**Liver metabolites in male C57BL/6J mice: ketamine anesthesia versus cervical dislocation before collection**

Adult male C57BL/6J mice, fasted for five hours, had their livers removed either while deeply anesthetized with ketamine or after being killed by cervical dislocation, and the tissue was frozen within minutes. Ketamine is an injectable dissociative anesthetic that blocks NMDA receptors. Cervical dislocation uses no drug, but the liver goes without blood flow between death and freezing. Polar metabolites and some lipids were measured by HILIC LC-MS in negative ion mode.

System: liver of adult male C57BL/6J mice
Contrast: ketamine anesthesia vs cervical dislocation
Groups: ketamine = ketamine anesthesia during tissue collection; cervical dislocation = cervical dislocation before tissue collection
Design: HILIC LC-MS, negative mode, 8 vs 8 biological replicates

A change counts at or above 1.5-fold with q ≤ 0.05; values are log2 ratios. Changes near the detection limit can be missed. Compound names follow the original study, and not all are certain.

Of 64 compounds tested, 6 were higher and 13 lower in “ketamine” than in “cervical dislocation”.

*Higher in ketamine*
Name	Log2 ratio	Consistent replicates	q
Oleic acid	+2.3	8/8	0.0009
Palmitic acid	+1.5	8/8	0.0001
Stearic acid	+1.4	8/8	0.0006
Gluconic acid	+1.0	8/8	5e-08
Pantothenic acid	+1.0	8/8	0.0001
Citric acid	+0.7	8/8	0.008

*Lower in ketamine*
Compound	Log2 ratio	Consistent replicates	q
Xanthosine	-3.3	8/8	0.0009
Xanthine	-2.8	8/8	0.002
Lactic acid	-1.4	8/8	0.006
Acetoacetic acid	-1.2	8/8	0.0009
myo-Inositol	-1.0	8/8	0.0007
Uridine	-1.0	8/8	0.004
Uracil	-1.0	8/8	0.005
Hexose phosphate	-1.0	7/8	0.03
Succinic acid	-0.8	8/8	0.0006
Glycerol 3-phosphate	-0.7	7/8	0.03
Glutamine	-0.7	8/8	0.0006
Tyrosine	-0.7	8/8	0.01
PI 38:4	-0.6	8/8	0.0006

Xanthine, xanthosine, lactate and succinate are all lower in livers taken under ketamine, so they are higher after cervical dislocation. That pattern fits purine breakdown and anaerobic metabolism during the short ischemic interval after death. It likely reflects live versus post-mortem collection more than any action of ketamine itself.